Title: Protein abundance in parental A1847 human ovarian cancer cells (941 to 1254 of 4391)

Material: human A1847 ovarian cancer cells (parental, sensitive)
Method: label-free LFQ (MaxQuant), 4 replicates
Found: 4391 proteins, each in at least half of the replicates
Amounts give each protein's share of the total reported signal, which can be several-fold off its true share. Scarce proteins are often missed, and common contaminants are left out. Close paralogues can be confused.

941. GNAS (Guanine nucleotide-binding protein G(s) subunit alpha isoforms short) [P63092]: 140 ppm
942. CARS1 (Cysteine--tRNA ligase, cytoplasmic) [P49589]: 140 ppm
943. TMED10 (Transmembrane emp24 domain-containing protein 10) [P49755]: 140 ppm
944. GDI1 (Rab GDP dissociation inhibitor alpha) [P31150]: 140 ppm
945. RBM25 (RNA-binding protein 25) [P49756]: 140 ppm
946. OXSR1 (Serine/threonine-protein kinase OSR1) [O95747]: 140 ppm
947. SRP9 (Signal recognition particle 9 kDa protein) [P49458]: 140 ppm
948. AGPS (Alkyldihydroxyacetonephosphate synthase, peroxisomal) [O00116]: 140 ppm
949. ANLN (Anillin) [Q9NQW6]: 140 ppm
950. P4HA1 (Prolyl 4-hydroxylase subunit alpha-1) [P13674]: 140 ppm
951. ACY1 (Aminoacylase-1) [Q03154]: 140 ppm
952. TMEM43 (Transmembrane protein 43) [Q9BTV4]: 140 ppm
953. YBX3 (Y-box-binding protein 3) [P16989]: 140 ppm
954. COPS3 (COP9 signalosome complex subunit 3) [Q9UNS2]: 140 ppm
955. DIAPH1 (Protein diaphanous homolog 1) [O60610]: 140 ppm
956. RPA3 (Replication protein A 14 kDa subunit) [P35244]: 140 ppm
957. SAFB2 (Scaffold attachment factor B2) [Q14151]: 140 ppm
958. ACAT2 (Acetyl-CoA acetyltransferase, cytosolic) [Q9BWD1]: 140 ppm
959. EIF3H (Eukaryotic translation initiation factor 3 subunit H) [O15372]: 140 ppm
960. TSFM (Elongation factor Ts, mitochondrial) [P43897]: 140 ppm
961. NAT10 (RNA cytidine acetyltransferase) [Q9H0A0]: 140 ppm
962. PSMD7 (26S proteasome non-ATPase regulatory subunit 7) [P51665]: 140 ppm
963. CNPY2 (Protein canopy homolog 2) [Q9Y2B0]: 140 ppm
964. GPX1 (Glutathione peroxidase 1) [P07203]: 140 ppm
965. TJP1 (Tight junction protein 1) [Q07157]: 140 ppm
966. ZNF326 (DBIRD complex subunit ZNF326) [Q5BKZ1]: 140 ppm
967. SEC61A1 (Protein transport protein Sec61 subunit alpha isoform 1) [P61619]: 140 ppm
968. FARSA (Phenylalanine--tRNA ligase alpha subunit) [Q9Y285]: 140 ppm
969. UQCRH (Cytochrome b-c1 complex subunit 6, mitochondrial) [P07919]: 140 ppm
970. SCFD1 (Sec1 family domain-containing protein 1) [Q8WVM8]: 140 ppm
971. XRN2 (5'-3' exoribonuclease 2) [Q9H0D6]: 140 ppm
972. CCAR2 (Cell cycle and apoptosis regulator protein 2) [Q8N163]: 140 ppm
973. MTPN (Myotrophin) [P58546]: 140 ppm
974. GOLGB1 (Golgin subfamily B member 1) [Q14789]: 140 ppm
975. CSNK2B (Casein kinase II subunit beta) [P67870]: 140 ppm
976. CLIP1 (CAP-Gly domain-containing linker protein 1) [P30622]: 140 ppm
977. PSMD14 (26S proteasome non-ATPase regulatory subunit 14) [O00487]: 140 ppm
978. PSAP (Prosaposin) [P07602]: 140 ppm
979. DYNC1LI1 (Cytoplasmic dynein 1 light intermediate chain 1) [Q9Y6G9]: 140 ppm
980. SH3GLB1 (Endophilin-B1) [Q9Y371]: 140 ppm
981. TAGLN (Transgelin) [Q01995]: 140 ppm
982. DPYSL3 (Dihydropyrimidinase-related protein 3) [Q14195]: 140 ppm
983. TCEA1 (Transcription elongation factor A protein 1) [P23193]: 140 ppm
984. EPHA2 (Ephrin type-A receptor 2) [P29317]: 140 ppm
985. ANP32E (Acidic leucine-rich nuclear phosphoprotein 32 family member E) [Q9BTT0]: 130 ppm
986. ATP1B3 (Sodium/potassium-transporting ATPase subunit beta-3) [P54709]: 130 ppm
987. JUP (Junction plakoglobin) [P14923]: 130 ppm
988. CPNE3 (Copine-3) [O75131]: 130 ppm
989. TXLNA (Alpha-taxilin) [P40222]: 130 ppm
990. SPAG9 (C-Jun-amino-terminal kinase-interacting protein 4) [O60271]: 130 ppm
991. NUDT5 (ADP-sugar pyrophosphatase) [Q9UKK9]: 130 ppm
992. CTBP2 (C-terminal-binding protein 2) [P56545]: 130 ppm
993. EIF5 (Eukaryotic translation initiation factor 5) [P55010]: 130 ppm
994. PABPC4 (Polyadenylate-binding protein 4) [Q13310]: 130 ppm
995. NT5E (5'-nucleotidase) [P21589]: 130 ppm
996. SLC16A1 (Monocarboxylate transporter 1) [P53985]: 130 ppm
997. SH3BGRL3 (SH3 domain-binding glutamic acid-rich-like protein 3) [Q9H299]: 130 ppm
998. SUPT5H (Transcription elongation factor SPT5) [O00267]: 130 ppm
999. NIBAN2 (Protein Niban 2) [Q96TA1]: 130 ppm
1000. EIF4E (Eukaryotic translation initiation factor 4E) [P06730]: 130 ppm
1001. RAP1GDS1 (Rap1 GTPase-GDP dissociation stimulator 1) [P52306]: 130 ppm
1002. CARM1 (Histone-arginine methyltransferase CARM1) [Q86X55]: 130 ppm
1003. LRRC40 (Leucine-rich repeat-containing protein 40) [Q9H9A6]: 130 ppm
1004. RPL38 (Large ribosomal subunit protein eL38) [P63173]: 130 ppm
1005. FDPS (Farnesyl pyrophosphate synthase) [P14324]: 130 ppm
1006. REXO2 (Oligoribonuclease, mitochondrial) [Q9Y3B8]: 130 ppm
1007. MMS19 (MMS19 nucleotide excision repair protein homolog) [Q96T76]: 130 ppm
1008. PCK2 (Phosphoenolpyruvate carboxykinase [GTP], mitochondrial) [Q16822]: 130 ppm
1009. U2AF1 (Splicing factor U2AF 35 kDa subunit) [Q01081]: 130 ppm
1010. NUP205 (Nuclear pore complex protein Nup205) [Q92621]: 130 ppm
1011. DHX30 (ATP-dependent RNA helicase DHX30) [Q7L2E3]: 130 ppm
1012. EIF1 (Eukaryotic translation initiation factor 1) [P41567]: 130 ppm
1013. KEAP1 (Kelch-like ECH-associated protein 1) [Q14145]: 130 ppm
1014. PWP1 (Periodic tryptophan protein 1 homolog) [Q13610]: 130 ppm
1015. RAB5C (Ras-related protein Rab-5C) [P51148]: 130 ppm
1016. OAT (Ornithine aminotransferase, mitochondrial) [P04181]: 130 ppm
1017. NOLC1 (Nucleolar and coiled-body phosphoprotein 1) [Q14978]: 130 ppm
1018. CD2AP (CD2-associated protein) [Q9Y5K6]: 130 ppm
1019. TRIO (Triple functional domain protein) [O75962]: 130 ppm
1020. ANKFY1 (Rabankyrin-5) [Q9P2R3]: 130 ppm
1021. ERO1A (ERO1-like protein alpha) [Q96HE7]: 130 ppm
1022. BAIAP2 (BAR/IMD domain-containing adapter protein 2) [Q9UQB8]: 130 ppm
1023. RBM12 (RNA-binding protein 12) [Q9NTZ6]: 130 ppm
1024. RAB2A (Ras-related protein Rab-2A) [P61019]: 130 ppm
1025. ACSL4 (Long-chain-fatty-acid--CoA ligase 4) [O60488]: 130 ppm
1026. IGF2BP2 (Insulin-like growth factor 2 mRNA-binding protein 2) [Q9Y6M1]: 130 ppm
1027. PSPC1 (Paraspeckle component 1) [Q8WXF1]: 130 ppm
1028. PFKM (ATP-dependent 6-phosphofructokinase, muscle type) [P08237]: 130 ppm
1029. ALDH18A1 (Delta-1-pyrroline-5-carboxylate synthase) [P54886]: 130 ppm
1030. TPX2 (Targeting protein for Xklp2) [Q9ULW0]: 130 ppm
1031. PSIP1 (PC4 and SFRS1-interacting protein) [O75475]: 130 ppm
1032. DCTPP1 (dCTP pyrophosphatase 1) [Q9H773]: 130 ppm
1033. DBNL (Drebrin-like protein) [Q9UJU6]: 130 ppm
1034. EMG1 (Ribosomal RNA small subunit methyltransferase NEP1) [Q92979]: 130 ppm
1035. PGM2 (Phosphopentomutase) [Q96G03]: 130 ppm
1036. RTN3 (Reticulon-3) [O95197]: 130 ppm
1037. CNOT1 (CCR4-NOT transcription complex subunit 1) [A5YKK6]: 130 ppm
1038. LETM1 (Mitochondrial proton/calcium exchanger protein) [O95202]: 130 ppm
1039. NCEH1 (Neutral cholesterol ester hydrolase 1) [Q6PIU2]: 130 ppm
1040. MTHFD1L (Monofunctional C1-tetrahydrofolate synthase, mitochondrial) [Q6UB35]: 130 ppm
1041. PSME2 (Proteasome activator complex subunit 2) [Q9UL46]: 130 ppm
1042. SRM (Spermidine synthase) [P19623]: 130 ppm
1043. MYG1 (MYG1 exonuclease) [Q9HB07]: 130 ppm
1044. TSPO (Translocator protein) [P30536]: 130 ppm
1045. PPIF (Peptidyl-prolyl cis-trans isomerase F, mitochondrial) [P30405]: 130 ppm
1046. GNL3 (Guanine nucleotide-binding protein-like 3) [Q9BVP2]: 120 ppm
1047. DIS3 (Exosome complex exonuclease RRP44) [Q9Y2L1]: 120 ppm
1048. FUS (RNA-binding protein FUS) [P35637]: 120 ppm
1049. MANF (Mesencephalic astrocyte-derived neurotrophic factor) [P55145]: 120 ppm
1050. RFC4 (Replication factor C subunit 4) [P35249]: 120 ppm
1051. DNAJB1 (DnaJ homolog subfamily B member 1) [P25685]: 120 ppm
1052. PPP1CC (Serine/threonine-protein phosphatase PP1-gamma catalytic subunit) [P36873]: 120 ppm
1053. EEF1E1 (Eukaryotic translation elongation factor 1 epsilon-1) [O43324]: 120 ppm
1054. NRDC (Nardilysin) [O43847]: 120 ppm
1055. UCHL3 (Ubiquitin carboxyl-terminal hydrolase isozyme L3) [P15374]: 120 ppm
1056. MTDH (Protein LYRIC) [Q86UE4]: 120 ppm
1057. CTSB (Cathepsin B) [P07858]: 120 ppm
1058. GCLM (Glutamate--cysteine ligase regulatory subunit) [P48507]: 120 ppm
1059. PFDN6 (Prefoldin subunit 6) [O15212]: 120 ppm
1060. PNN (Pinin) [Q9H307]: 120 ppm
1061. SPTLC2 (Serine palmitoyltransferase 2) [O15270]: 120 ppm
1062. FLOT2 (Flotillin-2) [Q14254]: 120 ppm
1063. EXOSC10 (Exosome complex component 10) [Q01780]: 120 ppm
1064. APRT (Adenine phosphoribosyltransferase) [P07741]: 120 ppm
1065. LMAN2 (Vesicular integral-membrane protein VIP36) [Q12907]: 120 ppm
1066. SMARCA4 (SWI/SNF-related matrix-associated actin-dependent regulator of chromatin subfamily A member 4) [P51532]: 120 ppm
1067. SORD (Sorbitol dehydrogenase) [Q00796]: 120 ppm
1068. IKBIP (Inhibitor of nuclear factor kappa-B kinase-interacting protein) [Q70UQ0]: 120 ppm
1069. HAT1 (Histone acetyltransferase type B catalytic subunit) [O14929]: 120 ppm
1070. PGRMC1 (Membrane-associated progesterone receptor component 1) [O00264]: 120 ppm
1071. UNC45A (Protein unc-45 homolog A) [Q9H3U1]: 120 ppm
1072. SGTA (Small glutamine-rich tetratricopeptide repeat-containing protein alpha) [O43765]: 120 ppm
1073. MRE11 (Double-strand break repair protein MRE11) [P49959]: 120 ppm
1074. HNRNPUL2 (Heterogeneous nuclear ribonucleoprotein U-like protein 2) [Q1KMD3]: 120 ppm
1075. VAPB (Vesicle-associated membrane protein-associated protein B/C) [O95292]: 120 ppm
1076. SEC13 (Protein SEC13 homolog) [P55735]: 120 ppm
1077. AGL (Glycogen debranching enzyme) [P35573]: 120 ppm
1078. GLS (Glutaminase kidney isoform, mitochondrial) [O94925]: 120 ppm
1079. PAPSS2 (Bifunctional 3'-phosphoadenosine 5'-phosphosulfate synthase 2) [O95340]: 120 ppm
1080. G3BP2 (Ras GTPase-activating protein-binding protein 2) [Q9UN86]: 120 ppm
1081. COPS4 (COP9 signalosome complex subunit 4) [Q9BT78]: 120 ppm
1082. FKBP2 (Peptidyl-prolyl cis-trans isomerase FKBP2) [P26885]: 120 ppm
1083. HSD17B12 (Very-long-chain 3-oxoacyl-CoA reductase) [Q53GQ0]: 120 ppm
1084. EIF4A2 (Eukaryotic initiation factor 4A-II) [Q14240]: 120 ppm
1085. VTA1 (Vacuolar protein sorting-associated protein VTA1 homolog) [Q9NP79]: 120 ppm
1086. PNPT1 (Polyribonucleotide nucleotidyltransferase 1, mitochondrial) [Q8TCS8]: 120 ppm
1087. ABHD14B (Putative protein-lysine deacylase ABHD14B) [Q96IU4]: 120 ppm
1088. NCKAP1 (Nck-associated protein 1) [Q9Y2A7]: 120 ppm
1089. SSR1 (Translocon-associated protein subunit alpha) [P43307]: 120 ppm
1090. SAFB (Scaffold attachment factor B1) [Q15424]: 120 ppm
1091. UBE2D3/UBE2D2 (Ubiquitin-conjugating enzyme E2 D3) [P61077]: 120 ppm
1092. ITPA (Inosine triphosphate pyrophosphatase) [Q9BY32]: 120 ppm
1093. SMS (Spermine synthase) [P52788]: 120 ppm
1094. SBDS (Ribosome maturation protein SBDS) [Q9Y3A5]: 120 ppm
1095. HNRNPUL1 (Heterogeneous nuclear ribonucleoprotein U-like protein 1) [Q9BUJ2]: 120 ppm
1096. TRIP13 (Pachytene checkpoint protein 2 homolog) [Q15645]: 120 ppm
1097. PACSIN2 (Protein kinase C and casein kinase substrate in neurons protein 2) [Q9UNF0]: 110 ppm
1098. OGDH (2-oxoglutarate dehydrogenase complex component E1) [Q02218]: 110 ppm
1099. CPSF7 (Cleavage and polyadenylation specificity factor subunit 7) [Q8N684]: 110 ppm
1100. PSMD4 (26S proteasome non-ATPase regulatory subunit 4) [P55036]: 110 ppm
1101. NARS1 (Asparagine--tRNA ligase, cytoplasmic) [O43776]: 110 ppm
1102. RAB3B (Ras-related protein Rab-3B) [P20337]: 110 ppm
1103. TXNL1 (Thioredoxin-like protein 1) [O43396]: 110 ppm
1104. FOSL1 (Fos-related antigen 1) [P15407]: 110 ppm
1105. CHMP4B (Charged multivesicular body protein 4b) [Q9H444]: 110 ppm
1106. UTRN (Utrophin) [P46939]: 110 ppm
1107. LRRC47 (Leucine-rich repeat-containing protein 47) [Q8N1G4]: 110 ppm
1108. BCAM (Basal cell adhesion molecule) [P50895]: 110 ppm
1109. RFC5 (Replication factor C subunit 5) [P40937]: 110 ppm
1110. SYAP1 (Synapse-associated protein 1) [Q96A49]: 110 ppm
1111. PDXK (Pyridoxal kinase) [O00764]: 110 ppm
1112. ALCAM (CD166 antigen) [Q13740]: 110 ppm
1113. SCRN1 (Secernin-1) [Q12765]: 110 ppm
1114. AHCTF1 (Protein ELYS) [Q8WYP5]: 110 ppm
1115. IDE (Insulin-degrading enzyme) [P14735]: 110 ppm
1116. RPL35A (Large ribosomal subunit protein eL33) [P18077]: 110 ppm
1117. CLASP1 (CLIP-associating protein 1) [Q7Z460]: 110 ppm
1118. MAT2B (Methionine adenosyltransferase 2 subunit beta) [Q9NZL9]: 110 ppm
1119. CHCHD3 (MICOS complex subunit MIC19) [Q9NX63]: 110 ppm
1120. CIRBP (Cold-inducible RNA-binding protein) [Q14011]: 110 ppm
1121. ATP5PD (ATP synthase peripheral stalk subunit d, mitochondrial) [O75947]: 110 ppm
1122. SNRPN/SNRPB (Small nuclear ribonucleoprotein-associated protein N) [P63162]: 110 ppm
1123. CBX5 (Chromobox protein homolog 5) [P45973]: 110 ppm
1124. FTSJ3 (pre-rRNA 2'-O-ribose RNA methyltransferase FTSJ3) [Q8IY81]: 110 ppm
1125. POLR2B (DNA-directed RNA polymerase II subunit RPB2) [P30876]: 110 ppm
1126. HMGB3 (High mobility group protein B3) [O15347]: 110 ppm
1127. UBAP2 (Ubiquitin-associated protein 2) [Q5T6F2]: 110 ppm
1128. SLC25A11 (Mitochondrial 2-oxoglutarate/malate carrier protein) [Q02978]: 110 ppm
1129. RFC2 (Replication factor C subunit 2) [P35250]: 110 ppm
1130. CCDC6 (Coiled-coil domain-containing protein 6) [Q16204]: 110 ppm
1131. AIP (AH receptor-interacting protein) [O00170]: 110 ppm
1132. EHD4 (EH domain-containing protein 4) [Q9H223]: 110 ppm
1133. MSH6 (DNA mismatch repair protein Msh6) [P52701]: 110 ppm
1134. PDHA1 (Pyruvate dehydrogenase E1 component subunit alpha, somatic form, mitochondrial) [P08559]: 110 ppm
1135. CZIB (CXXC motif containing zinc binding protein) [Q9NWV4]: 110 ppm
1136. PAFAH1B2 (Platelet-activating factor acetylhydrolase IB subunit alpha2) [P68402]: 110 ppm
1137. GRSF1 (G-rich sequence factor 1) [Q12849]: 110 ppm
1138. NAPG (Gamma-soluble NSF attachment protein) [Q99747]: 110 ppm
1139. TMEM109 (Voltage-gated monoatomic cation channel TMEM109) [Q9BVC6]: 110 ppm
1140. EBNA1BP2 (Probable rRNA-processing protein EBP2) [Q99848]: 110 ppm
1141. GRPEL1 (GrpE protein homolog 1, mitochondrial) [Q9HAV7]: 110 ppm
1142. ERLIN2 (Erlin-2) [O94905]: 110 ppm
1143. RAC1/RAC3 (Ras-related C3 botulinum toxin substrate 1) [P63000]: 110 ppm
1144. TUBG1/TUBG2 (Tubulin gamma-1 chain) [P23258]: 110 ppm
1145. LARP4B (La-related protein 4B) [Q92615]: 110 ppm
1146. IDH3A (Isocitrate dehydrogenase [NAD] subunit alpha, mitochondrial) [P50213]: 110 ppm
1147. TBL3 (Transducin beta-like protein 3) [Q12788]: 110 ppm
1148. CHLSN (Protein cholesin) [Q9BRJ6]: 110 ppm
1149. SKIC3 (Superkiller complex protein 3) [Q6PGP7]: 110 ppm
1150. IFT25 (Intraflagellar transport protein 25 homolog) [Q9Y547]: 110 ppm
1151. COPS6 (COP9 signalosome complex subunit 6) [Q7L5N1]: 110 ppm
1152. ANXA4 (Annexin A4) [P09525]: 110 ppm
1153. UFM1 (Ubiquitin-fold modifier 1) [P61960]: 110 ppm
1154. DNAAF5 (Dynein axonemal assembly factor 5) [Q86Y56]: 110 ppm
1155. NAPA (Alpha-soluble NSF attachment protein) [P54920]: 100 ppm
1156. PPP6R3 (Serine/threonine-protein phosphatase 6 regulatory subunit 3) [Q5H9R7]: 100 ppm
1157. HEBP1 (Heme-binding protein 1) [Q9NRV9]: 100 ppm
1158. IST1 (IST1 homolog) [P53990]: 100 ppm
1159. TXNDC17 (Thioredoxin domain-containing protein 17) [Q9BRA2]: 100 ppm
1160. FXR1 (RNA-binding protein FXR1) [P51114]: 100 ppm
1161. PRPF4 (U4/U6 small nuclear ribonucleoprotein Prp4) [O43172]: 100 ppm
1162. YTHDF2 (YTH domain-containing family protein 2) [Q9Y5A9]: 100 ppm
1163. POLE3 (DNA polymerase epsilon subunit 3) [Q9NRF9]: 100 ppm
1164. SRP14 (Signal recognition particle 14 kDa protein) [P37108]: 100 ppm
1165. CROCC (Rootletin) [Q5TZA2]: 100 ppm
1166. PYCR1 (Pyrroline-5-carboxylate reductase 1, mitochondrial) [P32322]: 100 ppm
1167. EIF1AX/EIF1AY (Eukaryotic translation initiation factor 1A, X-chromosomal) [P47813]: 100 ppm
1168. NUFIP2 (FMR1-interacting protein NUFIP2) [Q7Z417]: 100 ppm
1169. LSM1 (U6 snRNA-associated Sm-like protein LSm1) [O15116]: 100 ppm
1170. ATP5MK (ATP synthase F(0) complex subunit k, mitochondrial) [Q96IX5]: 100 ppm
1171. LUC7L3 (Luc7-like protein 3) [O95232]: 100 ppm
1172. ETHE1 (Persulfide dioxygenase ETHE1, mitochondrial) [O95571]: 100 ppm
1173. ARHGAP1 (Rho GTPase-activating protein 1) [Q07960]: 100 ppm
1174. RBM17 (Splicing factor 45) [Q96I25]: 100 ppm
1175. GNG12 (Guanine nucleotide-binding protein G(I)/G(S)/G(O) subunit gamma-12) [Q9UBI6]: 100 ppm
1176. PPT1 (Palmitoyl-protein thioesterase 1) [P50897]: 100 ppm
1177. TYMS (Thymidylate synthase) [P04818]: 100 ppm
1178. EPS15 (Epidermal growth factor receptor substrate 15) [P42566]: 100 ppm
1179. BOLA2 (BolA-like protein 2) [Q9H3K6]: 100 ppm
1180. ACACA (Acetyl-CoA carboxylase 1) [Q13085]: 100 ppm
1181. PPP2R1B (Serine/threonine-protein phosphatase 2A 65 kDa regulatory subunit A beta isoform) [P30154]: 100 ppm
1182. SNX3 (Sorting nexin-3) [O60493]: 100 ppm
1183. CLPB (Mitochondrial disaggregase) [Q9H078]: 100 ppm
1184. NIFK (MKI67 FHA domain-interacting nucleolar phosphoprotein) [Q9BYG3]: 100 ppm
1185. NAMPT (Nicotinamide phosphoribosyltransferase) [P43490]: 100 ppm
1186. TOMM34 (Mitochondrial import receptor subunit TOM34) [Q15785]: 100 ppm
1187. VAPA (Vesicle-associated membrane protein-associated protein A) [Q9P0L0]: 100 ppm
1188. WDHD1 (WD repeat and HMG-box DNA-binding protein 1) [O75717]: 100 ppm
1189. AP1M1 (AP-1 complex subunit mu-1) [Q9BXS5]: 100 ppm
1190. TP53BP1 (TP53-binding protein 1) [Q12888]: 100 ppm
1191. NUP50 (Nuclear pore complex protein Nup50) [Q9UKX7]: 100 ppm
1192. GFM1 (Elongation factor G, mitochondrial) [Q96RP9]: 100 ppm
1193. CUL5 (Cullin-5) [Q93034]: 100 ppm
1194. RCC2 (Protein RCC2) [Q9P258]: 100 ppm
1195. CUTA (Protein CutA) [O60888]: 100 ppm
1196. BAG2 (BAG family molecular chaperone regulator 2) [O95816]: 100 ppm
1197. NNT (NAD(P) transhydrogenase, mitochondrial) [Q13423]: 100 ppm
1198. NCAPG (Condensin complex subunit 3) [Q9BPX3]: 99 ppm
1199. TK1 (Thymidine kinase, cytosolic) [P04183]: 99 ppm
1200. GRB2 (Growth factor receptor-bound protein 2) [P62993]: 99 ppm
1201. ATP5PF (ATP synthase peripheral stalk subunit F6, mitochondrial) [P18859]: 99 ppm
1202. UHRF1 (E3 ubiquitin-protein ligase UHRF1) [Q96T88]: 99 ppm
1203. PDLIM5 (PDZ and LIM domain protein 5) [Q96HC4]: 99 ppm
1204. DUT (Deoxyuridine 5'-triphosphate nucleotidohydrolase, mitochondrial) [P33316]: 99 ppm
1205. BCAS2 (Pre-mRNA-splicing factor SPF27) [O75934]: 99 ppm
1206. NDUFA9 (NADH dehydrogenase [ubiquinone] 1 alpha subcomplex subunit 9, mitochondrial) [Q16795]: 99 ppm
1207. ENAH (Protein enabled homolog) [Q8N8S7]: 98 ppm
1208. XPOT (Exportin-T) [O43592]: 98 ppm
1209. KPNA4 (Importin subunit alpha-3) [O00629]: 98 ppm
1210. NDUFB9 (NADH dehydrogenase [ubiquinone] 1 beta subcomplex subunit 9) [Q9Y6M9]: 97 ppm
1211. UBE2M (NEDD8-conjugating enzyme Ubc12) [P61081]: 97 ppm
1212. PLCB3 (1-phosphatidylinositol 4,5-bisphosphate phosphodiesterase beta-3) [Q01970]: 97 ppm
1213. PLRG1 (Pleiotropic regulator 1) [O43660]: 97 ppm
1214. RRS1 (Ribosome biogenesis regulatory protein homolog) [Q15050]: 97 ppm
1215. LAMTOR1 (Ragulator complex protein LAMTOR1) [Q6IAA8]: 96 ppm
1216. SNRPB2 (U2 small nuclear ribonucleoprotein B'') [P08579]: 96 ppm
1217. UQCRB (Cytochrome b-c1 complex subunit 7) [P14927]: 96 ppm
1218. NPLOC4 (Nuclear protein localization protein 4 homolog) [Q8TAT6]: 96 ppm
1219. PAFAH1B3 (Platelet-activating factor acetylhydrolase IB subunit alpha1) [Q15102]: 96 ppm
1220. TSR1 (Pre-rRNA-processing protein TSR1 homolog) [Q2NL82]: 96 ppm
1221. CLNS1A (Methylosome subunit pICln) [P54105]: 96 ppm
1222. PMPCA (Mitochondrial-processing peptidase subunit alpha) [Q10713]: 96 ppm
1223. TOMM40 (Mitochondrial import receptor subunit TOM40 homolog) [O96008]: 96 ppm
1224. RHPN2 (Rhophilin-2) [Q8IUC4]: 96 ppm
1225. RHOC (Rho-related GTP-binding protein RhoC) [P08134]: 96 ppm
1226. SF3B5 (Splicing factor 3B subunit 5) [Q9BWJ5]: 96 ppm
1227. AGK (Acylglycerol kinase, mitochondrial) [Q53H12]: 96 ppm
1228. LSM5 (U6 snRNA-associated Sm-like protein LSm5) [Q9Y4Y9]: 95 ppm
1229. SNRPD1 (Small nuclear ribonucleoprotein Sm D1) [P62314]: 95 ppm
1230. AP3D1 (AP-3 complex subunit delta-1) [O14617]: 95 ppm
1231. NCAPH (Condensin complex subunit 2) [Q15003]: 95 ppm
1232. GOLGA3 (Golgin subfamily A member 3) [Q08378]: 95 ppm
1233. TOLLIP (Toll-interacting protein) [Q9H0E2]: 95 ppm
1234. HBS1L (HBS1-like protein) [Q9Y450]: 94 ppm
1235. SRRT (Serrate RNA effector molecule homolog) [Q9BXP5]: 94 ppm
1236. PDCD11 (Protein RRP5 homolog) [Q14690]: 94 ppm
1237. ATOX1 (Copper transport protein ATOX1) [O00244]: 94 ppm
1238. DAP3 (Small ribosomal subunit protein mS29) [P51398]: 94 ppm
1239. DNAJB4 (DnaJ homolog subfamily B member 4) [Q9UDY4]: 94 ppm
1240. PAPOLA (Poly(A) polymerase alpha) [P51003]: 94 ppm
1241. RPRD1B (Regulation of nuclear pre-mRNA domain-containing protein 1B) [Q9NQG5]: 94 ppm
1242. SAE1 (SUMO-activating enzyme subunit 1) [Q9UBE0]: 94 ppm
1243. UBR5 (E3 ubiquitin-protein ligase UBR5) [O95071]: 94 ppm
1244. ATR (Serine/threonine-protein kinase ATR) [Q13535]: 94 ppm
1245. NOSIP (Nitric oxide synthase-interacting protein) [Q9Y314]: 93 ppm
1246. SNRNP40 (U5 small nuclear ribonucleoprotein 40 kDa protein) [Q96DI7]: 93 ppm
1247. CDK2 (Cyclin-dependent kinase 2) [P24941]: 93 ppm
1248. PSMD8 (26S proteasome non-ATPase regulatory subunit 8) [P48556]: 92 ppm
1249. RAB18 (Ras-related protein Rab-18) [Q9NP72]: 92 ppm
1250. BIRC6 (Dual E2 ubiquitin-conjugating enzyme/E3 ubiquitin-protein ligase BIRC6) [Q9NR09]: 92 ppm
1251. SCCPDH (Saccharopine dehydrogenase-like oxidoreductase) [Q8NBX0]: 92 ppm
1252. ARL3 (ADP-ribosylation factor-like protein 3) [P36405]: 92 ppm
1253. U2SURP (U2 snRNP-associated SURP motif-containing protein) [O15042]: 92 ppm
1254. SRRM1 (Serine/arginine repetitive matrix protein 1) [Q8IYB3]: 91 ppm